# Pseudomonas putida UDP-N-acetylmuramoyl-tripeptide--D-alanyl-D-alanine ligase (murF) [Q88N80]

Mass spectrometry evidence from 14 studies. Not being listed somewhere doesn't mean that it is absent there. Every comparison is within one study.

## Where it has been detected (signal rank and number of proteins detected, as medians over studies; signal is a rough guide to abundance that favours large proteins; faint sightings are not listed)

* cultured cells — rank 570 of 2000 (14 studies, middle half 470 to 640)

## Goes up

* 24 h vs 8 h in deepwell plates, in Pseudomonas putida KT2440 engineered strain 2595: 1.5× (n=3)
* 48 h vs 8 h in deepwell plates, in Pseudomonas putida KT2440 engineered strain 2595: 1.7× (n=3)
* 48 h vs 8 h in tubes, in Pseudomonas putida KT2440 engineered strain 2595: 1.9× (n=3)

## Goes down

* acetate vs glucose as carbon source, in Pseudomonas putida KT2440 wild-type strain cultures: 2× (n=3)
* CRISPRi PP_0368+PP_0528+PP_0812 vs control strain, in Pseudomonas putida KT2440 CRISPRi strains engineered for isoprenol production: 1.9× (n=3)